EIF5A1 (Eukaryotic translation initiation factor 5A-1) in Gallus gallus

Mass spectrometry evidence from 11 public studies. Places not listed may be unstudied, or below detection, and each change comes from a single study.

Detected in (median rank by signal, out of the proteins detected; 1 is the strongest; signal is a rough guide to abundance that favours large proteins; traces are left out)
DT40 cells [rank 310 of 5100 (2 studies, 310 to 320)]
brain [rank 400 of 6300 (1 study)]
breast muscle [rank 200 of 840 (2 studies, 170 to 230)]
embryonic fibroblasts [rank 410 of 2300 (1 study)]
midbrain [rank 650 of 5800 (1 study)]
liver [rank 600 of 3300 (2 studies, 360 to 830)]
skeletal muscle [rank 710 of 1000 (1 study)]
bursa of Fabricius (Gallus gallus with Reticuloendotheliosis virus) [rank 2300 of 5600 (1 study)]

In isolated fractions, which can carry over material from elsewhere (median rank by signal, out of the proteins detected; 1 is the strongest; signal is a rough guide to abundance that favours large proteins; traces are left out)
DT40 cells, chromatin [rank 140 of 4200 (1 study)]
pectoralis major muscle, sarcoplasmic reticulum [rank 260 of 1700 (1 study)]